Title: Proteome of Percoll-purified heart mitochondria from wild-type mice (1 to 225 of 451)

Mitochondria were isolated from the hearts of 12-week-old wild-type C57BL/6N mice by differential centrifugation after a brief trypsin digestion of the tissue, then purified further on a Percoll gradient. The purified organelles were lysed and analysed by label-free proteomics. These wild-type mice served as controls for a study of the RNA-binding protein SLIRP, which partners with LRPPRC to stabilise mitochondrial mRNAs.

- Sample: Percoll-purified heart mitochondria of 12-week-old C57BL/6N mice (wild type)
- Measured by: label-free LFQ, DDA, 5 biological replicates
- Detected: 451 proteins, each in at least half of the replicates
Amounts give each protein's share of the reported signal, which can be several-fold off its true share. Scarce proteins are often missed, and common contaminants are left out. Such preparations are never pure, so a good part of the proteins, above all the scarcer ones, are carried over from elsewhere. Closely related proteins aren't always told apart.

- Atp5f1b, ATP synthase F(1) complex catalytic subunit beta, mitochondrial [P56480]: 130000 ppm, usual location: mitochondrion
- Atp5f1a, ATP synthase F(1) complex subunit alpha, mitochondrial [Q03265]: 98000 ppm, usual location: mitochondrion and cell membrane
- Slc25a4, ADP/ATP translocase 1 [P48962]: 41000 ppm, usual location: mitochondrion and membrane
- Atp5po, ATP synthase peripheral stalk subunit OSCP, mitochondrial [Q9DB20]: 24000 ppm, usual location: mitochondrion
- Hadha, Trifunctional enzyme subunit alpha, mitochondrial [Q8BMS1]: 23000 ppm, usual location: mitochondrion
- Cox5a, Cytochrome c oxidase subunit 5A, mitochondrial [P12787]: 22000 ppm, usual location: mitochondrion
- Ckmt2, Creatine kinase S-type, mitochondrial [Q6P8J7]: 21000 ppm, usual location: mitochondrion
- Cox6b1, Cytochrome c oxidase subunit 6B1 [P56391]: 21000 ppm, usual location: mitochondrion
- Hadhb, Trifunctional enzyme subunit beta, mitochondrial [Q99JY0]: 20000 ppm, usual location: mitochondrion and endoplasmic reticulum
- Atp5pd, ATP synthase peripheral stalk subunit d, mitochondrial [Q9DCX2]: 19000 ppm, usual location: mitochondrion
- Cox6c, Cytochrome c oxidase subunit 6C [Q9CPQ1]: 18000 ppm, usual location: mitochondrion
- Uqcrc2, Cytochrome b-c1 complex subunit 2, mitochondrial [Q9DB77]: 18000 ppm, usual location: mitochondrion
- Mdh2, Malate dehydrogenase, mitochondrial [P08249]: 16000 ppm, usual location: mitochondrion
- Nnt, NAD(P) transhydrogenase, mitochondrial [Q61941]: 15000 ppm, usual location: mitochondrion
- Uqcrc1, Cytochrome b-c1 complex subunit 1, mitochondrial [Q9CZ13]: 14000 ppm, usual location: mitochondrion
- Ndufs1, NADH-ubiquinone oxidoreductase 75 kDa subunit, mitochondrial [Q91VD9]: 13000 ppm, usual location: mitochondrion
- Atp5me, ATP synthase F(0) complex subunit e, mitochondrial [Q06185]: 13000 ppm, usual location: mitochondrion
- Cox4i1, Cytochrome c oxidase subunit 4 isoform 1, mitochondrial [P19783]: 12000 ppm, usual location: mitochondrion
- Uqcrfs1, Cytochrome b-c1 complex subunit Rieske, mitochondrial [Q9CR68]: 12000 ppm, usual location: mitochondrion
- Uqcrb, Cytochrome b-c1 complex subunit 7 [Q9D855]: 11000 ppm, usual location: mitochondrion
- Acaa2, 3-ketoacyl-CoA thiolase, mitochondrial [Q8BWT1]: 11000 ppm, usual location: mitochondrion
- Sdhb, Succinate dehydrogenase [ubiquinone] iron-sulfur subunit, mitochondrial [Q9CQA3]: 11000 ppm, usual location: mitochondrion
- Immt, MICOS complex subunit MIC60 [E9Q800]: 11000 ppm
- Sdha, Succinate dehydrogenase [ubiquinone] flavoprotein subunit, mitochondrial [Q8K2B3]: 10000 ppm, usual location: mitochondrion
- Vdac1, Non-selective voltage-gated ion channel VDAC1 [Q60932]: 9700 ppm, usual location: mitochondrion and cell membrane
- Ndufa8, NADH dehydrogenase [ubiquinone] 1 alpha subcomplex subunit 8 [Q9DCJ5]: 9600 ppm, usual location: mitochondrion
- Aco2, Aconitate hydratase, mitochondrial [Q99KI0]: 9500 ppm, usual location: mitochondrion
- Ndufa4, Cytochrome c oxidase subunit NDUFA4 [Q62425]: 8900 ppm, usual location: mitochondrion
- Acadvl, Very long-chain specific acyl-CoA dehydrogenase, mitochondrial [P50544]: 8700 ppm, usual location: mitochondrion
- Acat1, Acetyl-CoA acetyltransferase, mitochondrial [Q8QZT1]: 8100 ppm, usual location: mitochondrion
- Etfdh, Electron transfer flavoprotein-ubiquinone oxidoreductase, mitochondrial [Q921G7]: 7500 ppm, usual location: mitochondrion
- Ndufa2, NADH dehydrogenase [ubiquinone] 1 alpha subcomplex subunit 2 [Q9CQ75]: 7200 ppm, usual location: mitochondrion
- Atp5c1, ATP synthase subunit gamma [A2AKU9]: 6900 ppm
- Ndufa6, NADH dehydrogenase [ubiquinone] 1 alpha subcomplex subunit 6 [Q9CQZ5]: 6800 ppm, usual location: mitochondrion
- Atp5f1d, ATP synthase F(1) complex subunit delta, mitochondrial [Q9D3D9]: 6700 ppm, usual location: mitochondrion
- Ndufv1, NADH dehydrogenase [ubiquinone] flavoprotein 1, mitochondrial [Q91YT0]: 6600 ppm, usual location: mitochondrion
- Etfb, Electron transfer flavoprotein subunit beta [Q9DCW4]: 6100 ppm, usual location: mitochondrion
- Ndufb10, NADH dehydrogenase [ubiquinone] 1 beta subcomplex subunit 10 [Q9DCS9]: 6100 ppm, usual location: mitochondrion
- Ndufb4, NADH dehydrogenase [ubiquinone] 1 beta subcomplex subunit 4 [Q9CQC7]: 6000 ppm, usual location: mitochondrion
- Uqcrh, Cytochrome b-c1 complex subunit 6, mitochondrial [P99028]: 5900 ppm, usual location: mitochondrion
- Ndufs6, NADH dehydrogenase [ubiquinone] iron-sulfur protein 6, mitochondrial [P52503]: 5900 ppm, usual location: mitochondrion
- Uqcrq, Cytochrome b-c1 complex subunit 8 [Q9CQ69]: 5600 ppm, usual location: mitochondrion
- Atp5pf, ATP synthase peripheral stalk subunit F6, mitochondrial [P97450]: 5500 ppm, usual location: mitochondrion
- Ndufa7, NADH dehydrogenase [ubiquinone] 1 alpha subcomplex subunit 7 [Q9Z1P6]: 5400 ppm, usual location: mitochondrion
- Phb1, Prohibitin 1 [P67778]: 5400 ppm, usual location: mitochondrion and nucleus
- Ndufa5, NADH dehydrogenase [ubiquinone] 1 alpha subcomplex subunit 5 [Q9CPP6]: 5300 ppm, usual location: mitochondrion
- Atp5mf, ATP synthase F(0) complex subunit f, mitochondrial [P56135]: 5200 ppm, usual location: mitochondrion
- Chchd3, MICOS complex subunit Mic19 [Q9CRB9]: 5100 ppm, usual location: mitochondrion and cytoplasm
- Aifm1, Apoptosis-inducing factor 1, mitochondrial [Q9Z0X1]: 5000 ppm, usual location: mitochondrion and cytoplasm
- Ndufa12, NADH dehydrogenase [ubiquinone] 1 alpha subcomplex subunit 12 [Q7TMF3]: 5000 ppm, usual location: mitochondrion
- Cox5b, Cytochrome c oxidase subunit 5B, mitochondrial [P19536]: 4900 ppm, usual location: mitochondrion
- Cox6a2, Cytochrome c oxidase subunit 6A2, mitochondrial [P43023]: 4600 ppm, usual location: mitochondrion
- Etfa, Electron transfer flavoprotein subunit alpha, mitochondrial [Q99LC5]: 4400 ppm, usual location: mitochondrion
- Ndufb9, NADH dehydrogenase [ubiquinone] 1 beta subcomplex subunit 9 [Q9CQJ8]: 4400 ppm, usual location: mitochondrion
- Ndufs5, NADH dehydrogenase [ubiquinone] iron-sulfur protein 5 [Q99LY9]: 4300 ppm, usual location: mitochondrion
- Ndufs8, NADH dehydrogenase [ubiquinone] iron-sulfur protein 8, mitochondrial [Q8K3J1]: 4300 ppm, usual location: mitochondrion
- Dlat, Dihydrolipoyllysine-residue acetyltransferase component of pyruvate dehydrogenase complex, mitochondrial [Q8BMF4]: 4300 ppm, usual location: mitochondrion
- Atp5pb, ATP synthase peripheral stalk subunit b, mitochondrial [Q9CQQ7]: 4300 ppm, usual location: mitochondrion
- Pdhb, Pyruvate dehydrogenase E1 component subunit beta, mitochondrial [Q9D051]: 4200 ppm, usual location: mitochondrion
- Hspd1, 60 kDa heat shock protein, mitochondrial [P63038]: 4000 ppm, usual location: mitochondrion
- Ndufa10, NADH dehydrogenase [ubiquinone] 1 alpha subcomplex subunit 10, mitochondrial [Q99LC3]: 4000 ppm, usual location: mitochondrion
- Hspa9, Stress-70 protein, mitochondrial [P38647]: 3900 ppm, usual location: mitochondrion and nucleus
- Ndufs4, NADH dehydrogenase [ubiquinone] iron-sulfur protein 4, mitochondrial [Q9CXZ1]: 3800 ppm, usual location: mitochondrion
- Dld, Dihydrolipoyl dehydrogenase, mitochondrial [O08749]: 3600 ppm, usual location: mitochondrion and nucleus
- Pdha1, Pyruvate dehydrogenase E1 component subunit alpha, somatic form, mitochondrial [P35486]: 3500 ppm, usual location: mitochondrion
- Atp5f1e, ATP synthase F(1) complex subunit epsilon, mitochondrial [P56382]: 3300 ppm, usual location: mitochondrion
- Atp5mg, ATP synthase F(0) complex subunit g, mitochondrial [Q9CPQ8]: 3300 ppm, usual location: mitochondrion
- Cycs, Cytochrome c, somatic [P62897]: 3300 ppm, usual location: mitochondrion
- Phb2, Prohibitin-2 [O35129]: 3200 ppm, usual location: mitochondrion and cytoplasm
- Suclg1, Succinate--CoA ligase [ADP/GDP-forming] subunit alpha, mitochondrial [Q9WUM5]: 3200 ppm, usual location: mitochondrion
- Ogdh, 2-oxoglutarate dehydrogenase complex component E1 [Q60597]: 2800 ppm, usual location: mitochondrion and nucleus
- Mtatp8, ATP synthase F(0) complex subunit 8 [P03930]: 2800 ppm, usual location: mitochondrion
- Uqcr10, Cytochrome b-c1 complex subunit 9 [Q8R1I1]: 2800 ppm, usual location: mitochondrion
- Cox7a1, Cytochrome c oxidase subunit 7A1, mitochondrial [P56392]: 2800 ppm, usual location: mitochondrion
- Ndufv2, NADH dehydrogenase [ubiquinone] flavoprotein 2, mitochondrial [Q9D6J6]: 2700 ppm, usual location: mitochondrion
- Ndufa9, NADH dehydrogenase [ubiquinone] 1 alpha subcomplex subunit 9, mitochondrial [Q9DC69]: 2700 ppm, usual location: mitochondrion
- Idh2, Isocitrate dehydrogenase [NADP], mitochondrial [P54071]: 2700 ppm, usual location: mitochondrion
- Cox8b, Cytochrome c oxidase subunit 8B, mitochondrial [P48772]: 2600 ppm, usual location: mitochondrion
- Tufm, Elongation factor Tu, mitochondrial [Q8BFR5]: 2500 ppm, usual location: mitochondrion
- Ndufb7, NADH dehydrogenase [ubiquinone] 1 beta subcomplex subunit 7 [Q9CR61]: 2500 ppm, usual location: mitochondrion
- Decr1, 2,4-dienoyl-CoA reductase [(3E)-enoyl-CoA-producing], mitochondrial [Q9CQ62]: 2500 ppm, usual location: mitochondrion
- Cox7c, Cytochrome c oxidase subunit 7C, mitochondrial [P17665]: 2500 ppm, usual location: mitochondrion
- Ndufb1, NADH dehydrogenase [ubiquinone] 1 beta subcomplex subunit 1 [P0DN34]: 2400 ppm, usual location: mitochondrion
- Acsl1, Long-chain-fatty-acid--CoA ligase 1 [P41216]: 2300 ppm, usual location: mitochondrion and peroxisome
- Ndufa13, NADH dehydrogenase [ubiquinone] 1 alpha subcomplex subunit 13 [Q9ERS2]: 2300 ppm, usual location: mitochondrion and nucleus
- Prdx5, Peroxiredoxin-5, mitochondrial [P99029]: 2200 ppm, usual location: mitochondrion and cytoplasm
- Slc25a5, ADP/ATP translocase 2 [P51881]: 2200 ppm, usual location: mitochondrion and membrane
- Slc25a11, Mitochondrial 2-oxoglutarate/malate carrier protein [Q9CR62]: 2200 ppm, usual location: mitochondrion
- Acadm, Medium-chain specific acyl-CoA dehydrogenase, mitochondrial [P45952]: 2200 ppm, usual location: mitochondrion
- Echs1, Enoyl-CoA hydratase, mitochondrial [Q8BH95]: 2200 ppm, usual location: mitochondrion
- Ndufb6, NADH dehydrogenase [ubiquinone] 1 beta subcomplex subunit 6 [Q3UIU2]: 2200 ppm, usual location: mitochondrion
- Acadl, Long-chain specific acyl-CoA dehydrogenase, mitochondrial [P51174]: 2100 ppm, usual location: mitochondrion
- Slc25a3, Phosphate carrier protein, mitochondrial [G5E902]: 2100 ppm
- Cox6a1, Cytochrome c oxidase subunit 6A1, mitochondrial [P43024]: 2000 ppm, usual location: mitochondrion
- Vdac2, Non-selective voltage-gated ion channel VDAC2 [Q60930]: 2000 ppm, usual location: mitochondrion and membrane
- Dlst, Dihydrolipoyllysine-residue succinyltransferase component of 2-oxoglutarate dehydrogenase complex, mitochondrial [Q9D2G2]: 1900 ppm, usual location: mitochondrion and nucleus
- Nipsnap2, Protein NipSnap homolog 2 [O55126]: 1800 ppm, usual location: mitochondrion and cytoplasm
- Mtco2, Cytochrome c oxidase subunit 2 [P00405]: 1800 ppm, usual location: mitochondrion
- Slc25a12, Electrogenic aspartate/glutamate antiporter SLC25A12, mitochondrial [Q8BH59]: 1700 ppm, usual location: mitochondrion
- Got2, Aspartate aminotransferase, mitochondrial [P05202]: 1700 ppm, usual location: mitochondrion and cell membrane
- Atp5f1c, ATP synthase F(1) complex subunit gamma, mitochondrial [Q91VR2]: 1600 ppm, usual location: mitochondrion
- Ndufs3, NADH dehydrogenase [ubiquinone] iron-sulfur protein 3, mitochondrial [Q9DCT2]: 1600 ppm, usual location: mitochondrion
- Cyc1, Cytochrome c1, heme protein, mitochondrial [Q9D0M3]: 1600 ppm, usual location: mitochondrion
- Gatd3, Glutamine amidotransferase-like class 1 domain-containing protein 3, mitochondrial [Q9D172]: 1600 ppm, usual location: mitochondrion
- Cs, Citrate synthase, mitochondrial [Q9CZU6]: 1400 ppm, usual location: mitochondrion
- Ndufs2, NADH dehydrogenase [ubiquinone] iron-sulfur protein 2, mitochondrial [Q91WD5]: 1400 ppm, usual location: mitochondrion
- Slc25a13, Electrogenic aspartate/glutamate antiporter SLC25A13, mitochondrial [Q9QXX4]: 1400 ppm, usual location: mitochondrion
- Ndufb5, NADH dehydrogenase [ubiquinone] 1 beta subcomplex subunit 5, mitochondrial [Q9CQH3]: 1400 ppm, usual location: mitochondrion
- Crat, Carnitine O-acetyltransferase [P47934]: 1300 ppm, usual location: endoplasmic reticulum and peroxisome
- Ndufc2, NADH dehydrogenase [ubiquinone] 1 subunit C2 [Q9CQ54]: 1300 ppm, usual location: mitochondrion
- Ndufs7, NADH dehydrogenase [ubiquinone] iron-sulfur protein 7, mitochondrial [Q9DC70]: 1200 ppm, usual location: mitochondrion
- Sucla2, Succinate--CoA ligase [ADP-forming] subunit beta, mitochondrial [Q9Z2I9]: 1200 ppm, usual location: mitochondrion
- Ndufb3, NADH dehydrogenase [ubiquinone] 1 beta subcomplex subunit 3 [Q9CQZ6]: 1200 ppm, usual location: mitochondrion
- Cpt2, Carnitine O-palmitoyltransferase 2, mitochondrial [P52825]: 1200 ppm, usual location: mitochondrion
- Coq8a, Atypical kinase COQ8A, mitochondrial [Q60936]: 1100 ppm, usual location: mitochondrion
- Bdh1, D-beta-hydroxybutyrate dehydrogenase, mitochondrial [Q80XN0]: 1100 ppm, usual location: mitochondrion
- Idh3a, Isocitrate dehydrogenase [NAD] subunit alpha, mitochondrial [Q9D6R2]: 980 ppm, usual location: mitochondrion
- Myh6/Myh7, Myosin-6 [Q02566]: 950 ppm, usual location: cytoplasm and myofibril
- Ndufb8, NADH dehydrogenase [ubiquinone] 1 beta subcomplex subunit 8, mitochondrial [Q9D6J5]: 950 ppm, usual location: mitochondrion
- Ndufb11, NADH dehydrogenase [ubiquinone] 1 beta subcomplex subunit 11, mitochondrial [O09111]: 950 ppm, usual location: mitochondrion
- Fh, Fumarate hydratase, mitochondrial [P97807]: 920 ppm, usual location: mitochondrion and cytoplasm
- Cisd1, CDGSH iron-sulfur domain-containing protein 1 [Q91WS0]: 860 ppm, usual location: mitochondrion
- Apool, MICOS complex subunit Mic27 [Q78IK4]: 830 ppm, usual location: mitochondrion
- Opa1, Dynamin-like GTPase OPA1, mitochondrial [P58281]: 830 ppm, usual location: mitochondrion
- Pdhx, Pyruvate dehydrogenase protein X component, mitochondrial [Q8BKZ9]: 830 ppm, usual location: mitochondrion
- Hsd17b10, 3-hydroxyacyl-CoA dehydrogenase type-2 [O08756]: 810 ppm, usual location: mitochondrion
- Kgd4, Alpha-ketoglutarate dehydrogenase component 4 [Q9CQX8]: 760 ppm, usual location: mitochondrion
- Acot13, Acyl-coenzyme A thioesterase 13 [Q9CQR4]: 760 ppm, usual location: cytoplasm and cytosol
- Eci1, Enoyl-CoA delta isomerase 1, mitochondrial [P42125]: 750 ppm, usual location: mitochondrion
- Vdac3, Non-selective voltage-gated ion channel VDAC3 [Q60931]: 740 ppm, usual location: mitochondrion and membrane
- Hspe1, 10 kDa heat shock protein, mitochondrial [Q64433]: 700 ppm, usual location: mitochondrion
- Cma1, Chymase [P21844]: 690 ppm, seen in 4 of 5, usual location: secreted and cytoplasmic granule
- Auh, Methylglutaconyl-CoA hydratase, mitochondrial [Q9JLZ3]: 650 ppm, usual location: mitochondrion
- Micos10, MICOS complex subunit Mic10 [Q7TNS2]: 620 ppm, usual location: mitochondrion
- Ndufa3, NADH dehydrogenase [ubiquinone] 1 alpha subcomplex subunit 3 [Q9CQ91]: 610 ppm, usual location: mitochondrion
- Ndufv3, Complex I-9kD [Q3U422]: 600 ppm
- Ppif, Peptidyl-prolyl cis-trans isomerase F, mitochondrial [Q99KR7]: 580 ppm, usual location: mitochondrion
- Atp5mk, ATP synthase F(0) complex subunit k, mitochondrial [Q78IK2]: 570 ppm, usual location: mitochondrion
- Hadh, Hydroxyacyl-coenzyme A dehydrogenase, mitochondrial [Q61425]: 570 ppm, usual location: mitochondrion and nucleus
- Letm1, Mitochondrial proton/calcium exchanger protein [Q9Z2I0]: 540 ppm, usual location: mitochondrion
- Oxct1, Succinyl-CoA:3-ketoacid coenzyme A transferase 1, mitochondrial [Q9D0K2]: 540 ppm, usual location: mitochondrion
- Higd1a, HIG1 domain family member 1A, mitochondrial [Q9JLR9]: 530 ppm, usual location: mitochondrion
- Ndufb2, NADH dehydrogenase [ubiquinone] 1 beta subcomplex subunit 2, mitochondrial [Q9CPU2]: 520 ppm, seen in 3 of 5, usual location: mitochondrion
- Ech1, Delta(3,5)-Delta(2,4)-dienoyl-CoA isomerase, mitochondrial [O35459]: 510 ppm, usual location: mitochondrion and peroxisome
- Mccc1, Methylcrotonoyl-CoA carboxylase subunit alpha, mitochondrial [Q99MR8]: 500 ppm, usual location: mitochondrion
- Idh3g, Isocitrate dehydrogenase [NAD] subunit gamma 1, mitochondrial [P70404]: 470 ppm, usual location: mitochondrion
- Mccc2, Methylcrotonoyl-CoA carboxylase beta chain, mitochondrial [Q3ULD5]: 470 ppm, usual location: mitochondrion
- Pcca, Propionyl-CoA carboxylase alpha chain, mitochondrial [Q91ZA3]: 470 ppm, usual location: mitochondrion
- Prdx3, Thioredoxin-dependent peroxide reductase, mitochondrial [P20108]: 460 ppm, usual location: mitochondrion and cytoplasm
- Uqcr11, Cytochrome b-c1 complex subunit 10 [Q9CPX8]: 450 ppm, usual location: mitochondrion
- Apoo, MICOS complex subunit Mic26 [Q9DCZ4]: 450 ppm, usual location: mitochondrion and endoplasmic reticulum
- Cpt1b, Carnitine O-palmitoyltransferase 1, muscle isoform [Q924X2]: 450 ppm, usual location: mitochondrion
- Perm1, PGC-1 and ERR-induced regulator in muscle protein 1 [Q149B8]: 440 ppm, usual location: cytoplasm and nucleus
- Micos13, MICOS complex subunit MIC13 [Q8R404]: 440 ppm, usual location: mitochondrion
- Afg3l2, Mitochondrial inner membrane m-AAA protease component AFG3L2 [Q8JZQ2]: 430 ppm, usual location: mitochondrion
- Ndufa1, NADH dehydrogenase [ubiquinone] 1 alpha subcomplex subunit 1 [O35683]: 410 ppm, usual location: mitochondrion
- Hbb-b1, Hemoglobin subunit beta-1 [P02088]: 400 ppm
- Hba, Hemoglobin subunit alpha [P01942]: 400 ppm
- Atad3a, ATPase family AAA domain-containing protein 3A [Q925I1]: 380 ppm, usual location: mitochondrion
- Sod2, Superoxide dismutase [Mn], mitochondrial [P09671]: 370 ppm, usual location: mitochondrion
- Hk1, Hexokinase-1 [P17710]: 370 ppm, usual location: mitochondrion and cytoplasm
- Aldh6a1, Methylmalonate-semialdehyde/malonate-semialdehyde dehydrogenase [acylating], mitochondrial [Q9EQ20]: 350 ppm, usual location: mitochondrion
- Dnaja3, DnaJ homolog subfamily A member 3, mitochondrial [Q99M87]: 340 ppm, usual location: mitochondrion and cytoplasm
- Coq9, Ubiquinone biosynthesis protein COQ9, mitochondrial [Q8K1Z0]: 340 ppm, usual location: mitochondrion
- Eea1, Early endosome antigen 1 [Q8BL66]: 340 ppm, usual location: cytoplasm and early endosome membrane
- Cox7a2, Cytochrome c oxidase subunit 7A2, mitochondrial [P48771]: 330 ppm, usual location: mitochondrion
- Samm50, Sorting and assembly machinery component 50 homolog [Q8BGH2]: 310 ppm, usual location: mitochondrion and cytoplasm
- Hspa8, Heat shock cognate 71 kDa protein [P63017]: 310 ppm, usual location: cytoplasm and melanosome
- Hsd17b8, (3R)-3-hydroxyacyl-CoA dehydrogenase [P50171]: 310 ppm, usual location: mitochondrion
- Mpc1, Mitochondrial pyruvate carrier 1 [P63030]: 290 ppm, usual location: mitochondrion
- Fech, Ferrochelatase, mitochondrial [P22315]: 280 ppm, usual location: mitochondrion
- Tfam, Transcription factor A, mitochondrial [P40630]: 270 ppm, usual location: mitochondrion and nucleus
- Ociad1, OCIA domain-containing protein 1 [Q9CRD0]: 260 ppm, usual location: endosome
- Idh3b, Isocitrate dehydrogenase [A0A668KL51]: 260 ppm
- Atp5if1, ATPase inhibitor, mitochondrial [O35143]: 250 ppm, usual location: mitochondrion
- Bckdha, 2-oxoisovalerate dehydrogenase subunit alpha, mitochondrial [P50136]: 250 ppm, usual location: mitochondrion
- Acot2, Acyl-coenzyme A thioesterase 2, mitochondrial [Q9QYR9]: 240 ppm, usual location: mitochondrion
- Timm9, Mitochondrial import inner membrane translocase subunit Tim9 [Q9WV98]: 240 ppm, usual location: mitochondrion
- Fam162a, Protein FAM162A [Q9D6U8]: 240 ppm, usual location: mitochondrion
- Ssbp1, Single-stranded DNA-binding protein, mitochondrial [Q9CYR0]: 240 ppm, usual location: mitochondrion
- Ndufa11, NADH dehydrogenase [ubiquinone] 1 alpha subcomplex subunit 11 [Q9D8B4]: 230 ppm, usual location: mitochondrion
- Mrpl12, Large ribosomal subunit protein bL12m [Q9DB15]: 230 ppm, usual location: mitochondrion
- Acads, Short-chain specific acyl-CoA dehydrogenase, mitochondrial [Q07417]: 220 ppm, usual location: mitochondrion
- Vwa8, von Willebrand factor A domain-containing protein 8 [Q8CC88]: 210 ppm, usual location: mitochondrion
- Ogdhl, Ogdhl protein [B2RXT3]: 210 ppm
- Cisd3, CDGSH iron-sulfur domain-containing protein 3, mitochondrial [B1AR13]: 210 ppm, usual location: mitochondrion
- Slc25a20, Mitochondrial carnitine/acylcarnitine carrier protein [Q9Z2Z6]: 200 ppm, usual location: mitochondrion
- Mtfp1, Mitochondrial fission process protein 1 [Q9CRB8]: 200 ppm, usual location: mitochondrion
- Ivd, Isovaleryl-CoA dehydrogenase, mitochondrial [Q9JHI5]: 200 ppm, usual location: mitochondrion
- Hint2, Adenosine 5'-monophosphoramidase HINT2 [Q9D0S9]: 200 ppm, usual location: mitochondrion
- Atp2a2, Sarcoplasmic/endoplasmic reticulum calcium ATPase 2 [O55143]: 200 ppm, usual location: endoplasmic reticulum and sarcoplasmic reticulum membrane
- Eci2, Enoyl-CoA delta isomerase 2 [Q9WUR2]: 200 ppm, usual location: mitochondrion and peroxisome
- Mpc2, Mitochondrial pyruvate carrier 2 [Q9D023]: 190 ppm, usual location: mitochondrion
- Aldh2, Aldehyde dehydrogenase, mitochondrial [P47738]: 190 ppm, usual location: mitochondrion
- Actb/Actg1, Actin, cytoplasmic 1 [P60710]: 190 ppm, usual location: cytoplasm and cytoskeleton
- Coq10a, Coenzyme Q10A [A0A1W2P7G5]: 180 ppm
- Slirp, SRA stem-loop-interacting RNA-binding protein, mitochondrial [Q9D8T7]: 180 ppm, usual location: mitochondrion and nucleus
- Macrod1, ADP-ribose glycohydrolase MACROD1 [Q922B1]: 180 ppm, usual location: nucleus
- Coa3, Cytochrome c oxidase assembly factor 3 homolog, mitochondrial [Q9D2R6]: 170 ppm, usual location: mitochondrion
- Dnajc19, Mitochondrial import inner membrane translocase subunit TIM14 [Q9CQV7]: 170 ppm, usual location: mitochondrion
- Bcl2l13, Bcl-2-like protein 13 [P59017]: 170 ppm, usual location: mitochondrion
- Rtn4ip1, NAD(P)H oxidoreductase RTN4IP1, mitochondrial [Q924D0]: 170 ppm, usual location: mitochondrion
- Coq6, Ubiquinone biosynthesis monooxygenase COQ6, mitochondrial [Q8R1S0]: 170 ppm, usual location: mitochondrion and Golgi
- Timm8a1, Mitochondrial import inner membrane translocase subunit Tim8 A [Q9WVA2]: 170 ppm, usual location: mitochondrion
- Grpel1, GrpE protein homolog 1, mitochondrial [Q99LP6]: 160 ppm, usual location: mitochondrion
- Endog, Endonuclease G, mitochondrial [O08600]: 150 ppm, usual location: mitochondrion
- Pam16, Mitochondrial import inner membrane translocase subunit TIM16 [Q9CQV1]: 150 ppm, usual location: mitochondrion
- Dbt, Lipoamide acyltransferase component of branched-chain alpha-keto acid dehydrogenase complex, mitochondrial [P53395]: 150 ppm, usual location: mitochondrion
- Higd2a, HIG1 domain family member 2A [Q9CQJ1]: 150 ppm, usual location: mitochondrion
- Timm13, Mitochondrial import inner membrane translocase subunit Tim13 [P62075]: 150 ppm, usual location: mitochondrion
- Dhodh, Dihydroorotate dehydrogenase (quinone), mitochondrial [O35435]: 150 ppm, usual location: mitochondrion
- Cbr4, 3-oxoacyl-[acyl-carrier-protein] reductase [Q91VT4]: 140 ppm, usual location: mitochondrion
- Uqcc2, Ubiquinol-cytochrome c reductase complex assembly factor 2 [Q9CQY6]: 140 ppm, usual location: mitochondrion
- Maob, Amine oxidase [flavin-containing] B [Q8BW75]: 140 ppm, usual location: mitochondrion
- Hsdl2, Hydroxysteroid dehydrogenase-like protein 2 [Q2TPA8]: 140 ppm, usual location: peroxisome and mitochondrion
- Ptges2, Prostaglandin E synthase 2 [Q8BWM0]: 130 ppm, usual location: Golgi and nucleus
- Eef1a2, Elongation factor 1-alpha 2 [P62631]: 130 ppm, usual location: endoplasmic reticulum
- Timm10, Mitochondrial import inner membrane translocase subunit Tim10 [P62073]: 130 ppm, usual location: mitochondrion
- Romo1, Reactive oxygen species modulator 1 [P60603]: 120 ppm, usual location: mitochondrion
- Coq3, Ubiquinone biosynthesis O-methyltransferase, mitochondrial [Q8BMS4]: 120 ppm, usual location: mitochondrion
- Ndufaf2, NADH dehydrogenase [ubiquinone] 1 alpha subcomplex assembly factor 2 [Q59J78]: 120 ppm, usual location: mitochondrion
- Mcee, Methylmalonyl-CoA epimerase, mitochondrial [Q9D1I5]: 120 ppm, usual location: mitochondrion
- Afg1l, AFG1-like ATPase [Q3V384]: 120 ppm, usual location: mitochondrion
- Myl3, Myosin light chain 3 [P09542]: 110 ppm
- Timm44, Mitochondrial import inner membrane translocase subunit TIM44 [O35857]: 110 ppm, usual location: mitochondrion

The most abundant proteins are ATP synthase subunits, the ADP/ATP carrier ANT1 (Slc25a4), the cardiac mitochondrial creatine kinase Ckmt2 and the fatty-acid oxidation enzymes Hadha and Hadhb, which fits the heart's reliance on fatty-acid oxidation and oxidative phosphorylation. Subunits of respiratory complexes I, III and IV are spread throughout the upper ranks. Myoglobin, a cytosolic protein, ranks low, consistent with a well-purified mitochondrial fraction.